CPT1 inhibition in mTOR-inhibitor-paused mouse blastocysts after 2 days: single-embryo proteome

Mouse blastocysts were put into a paused, diapause-like state in culture using the mTOR inhibitor RapaLink-1, with or without a CPT1 inhibitor (etomoxir). CPT1 sits on the outer mitochondrial membrane and conjugates long-chain fatty acids to carnitine so they can enter mitochondria for beta-oxidation. Blocking it tests how far paused embryos depend on burning lipids. Each sample is a single whole embryo.

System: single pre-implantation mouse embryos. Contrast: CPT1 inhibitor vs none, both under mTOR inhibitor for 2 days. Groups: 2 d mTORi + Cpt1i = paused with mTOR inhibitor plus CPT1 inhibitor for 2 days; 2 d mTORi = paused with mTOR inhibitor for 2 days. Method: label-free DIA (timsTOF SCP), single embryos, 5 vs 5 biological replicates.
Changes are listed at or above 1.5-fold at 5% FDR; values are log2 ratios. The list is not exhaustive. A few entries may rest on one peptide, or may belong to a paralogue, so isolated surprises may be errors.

Of 4581 proteins compared, 7 were higher and 8 lower in “2 d mTORi + Cpt1i” than in “2 d mTORi”.

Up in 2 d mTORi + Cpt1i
Immunoglobulin superfamily member 8 (Igsf8): +2.8, 4/4 agree, q=0.02; Oocyte-expressed protein homolog (Ooep): +1.6, 5/5 agree, q=0.04; Peroxisomal acyl-coenzyme A oxidase 1 (Acox1): +1.5, 5/5 agree, q=0.01; Delta(3,5)-Delta(2,4)-dienoyl-CoA isomerase, mitochondrial (Ech1): +1.3, 5/5 agree, q=0.04; Peroxisomal multifunctional enzyme type 2 (Hsd17b4): +0.8, 5/5 agree, q=0.0003; Sterol carrier protein 2 (Scp2): +0.6, 5/5 agree, q=0.008; Serine hydrolase-like protein (Serhl): +0.6, 5/5 agree, q=0.02.

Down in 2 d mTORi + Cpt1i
3-ketoacyl-CoA thiolase A, peroxisomal (Acaa1a): -2.2, 5/5 agree, q=2e-06; Dual specificity mitogen-activated protein kinase kinase 1 (Map2k1): -2.2, 5/5 agree, q=0.0008; Non-selective voltage-gated ion channel VDAC3 (Vdac3): -1.3, 5/5 agree, q=4e-05; Putative lipid scramblase CLPTM1 (Clptm1): -1.0, 5/5 agree, q=0.02; Prolyl 4-hydroxylase subunit alpha-2 (P4ha2): -0.7, 5/5 agree, q=0.03.

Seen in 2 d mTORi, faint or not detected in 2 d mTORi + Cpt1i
Ras-related protein Rab-2B (Rab2b): 4/5 replicates; Sorting nexin-8 (Snx8): 4/5 replicates; FERM and PDZ domain-containing protein 4 (Frmpd4): 4/5 replicates.

Several enzymes of peroxisomal fatty acid beta-oxidation are higher with CPT1 inhibition, among them Acox1, Ech1, Hsd17b4 and Scp2. This fits a shift of fatty acid breakdown toward peroxisomes when mitochondrial import is blocked. The peroxisomal thiolase Acaa1a moves the other way and is lower.